# Salmo salar LOC106576198 – Inter-alpha-trypsin inhibitor heavy chain H2-like

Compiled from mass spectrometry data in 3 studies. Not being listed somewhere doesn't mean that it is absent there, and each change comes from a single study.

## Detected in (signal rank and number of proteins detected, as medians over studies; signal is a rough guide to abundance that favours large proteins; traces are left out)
* blood serum | no. 38 of 440 (1 study)
* blood plasma | no. 35 of 370 (1 study)
* pituitary gland | no. 1900 of 9400 (1 study)
* telencephalon | no. 4600 of 9700 (1 study)
* medulla oblongata | no. 4500 of 9100 (1 study)
* cerebellum | no. 5500 of 9300 (1 study)
* optic tectum | no. 5600 of 9400 (1 study)